== PE O-40:8 ==

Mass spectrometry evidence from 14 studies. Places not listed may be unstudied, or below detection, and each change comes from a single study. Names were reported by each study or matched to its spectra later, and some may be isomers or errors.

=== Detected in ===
cerebral cortex (Mus musculus) | 3 studies
liver (Mus musculus) | 3 studies
hepatocytes (Homo sapiens) | 1 study
brain organoids (Homo sapiens) | 1 study
blood serum (Homo sapiens) | 1 study
eye (Mus musculus) | 1 study
kidney (Mus musculus) | 1 study
epididymal adipose tissue (Mus musculus) | 1 study
skeletal muscle (Mus musculus) | 1 study
cerebellum (Mus musculus) | 1 study
hippocampus (Mus musculus) | 1 study
hypothalamus (Mus musculus) | 1 study
medulla (Mus musculus) | 1 study
midbrain (Mus musculus) | 1 study
olfactory bulb (Mus musculus) | 1 study
pons (Mus musculus) | 1 study
thalamus (Mus musculus) | 1 study
basal ganglia (Mus musculus) | 1 study
mPDAC1 cells (Mus musculus) | 1 study
pancreatic tumor cancer cells (Mus musculus) | 1 study
pancreatic cancer cells (Mus musculus) | 1 study
blood serum (Rattus norvegicus) | 1 study
gastrocnemius muscle (Rattus norvegicus) | 1 study
heart (Rattus norvegicus) | 1 study
kidney (Rattus norvegicus) | 1 study
lung (Rattus norvegicus) | 1 study
brown adipose tissue (Rattus norvegicus) | 1 study
white adipose tissue (Rattus norvegicus) | 1 study
blood plasma (Rattus norvegicus) | 1 study

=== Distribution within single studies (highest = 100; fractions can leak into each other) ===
Mus musculus: hippocampus 100, cerebral cortex 92, olfactory bulb 84, hypothalamus 73, down to medulla 11

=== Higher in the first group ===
liver of male C57BL/6J mice | aged (112 weeks) vs young (8 weeks) | 2.1-fold (n=5)
mouse pancreatic ductal adenocarcinoma mPDAC1 cells cultured in RPMI | alpha-eleostearic acid (50 uM, 24 h) vs vehicle, in RPMI | 430-fold (n=3)
mouse pancreatic ductal adenocarcinoma mPDAC1 cells cultured in tumor interstitial fluid medium (TIFM) | alpha-eleostearic acid (50 uM, 24 h) vs vehicle, in TIFM | 680-fold (n=3)
mouse mPDAC1 pancreatic cancer cells cultured in RPMI | tung oil-BSA vs fatty acid-free BSA, cells in RPMI | 35-fold (n=3)
femoral muscle of male C57BL/6J mice | aged (112 weeks) vs young (8 weeks) | 1.5-fold (n=5)

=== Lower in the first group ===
blood plasma of rats fed a high-fat diet vs blood plasma of rats fed a low-fat control diet | high-fat diet vs low-fat control diet, after meal | 1.6-fold (n=10)
eye of 8-10 week old male C57BL/6J mice | Fads2 knockout vs wild type | 4.1-fold (n=3)
kidney of 8-10 week old male C57BL/6J mice | Fads2 knockout vs wild type | 3.2-fold (n=3)

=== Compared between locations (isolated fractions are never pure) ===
brain regions of 92-week-old wild-type C57BL/6N mice | cerebellum vs cerebral cortex | 3.5-fold lower (n=16)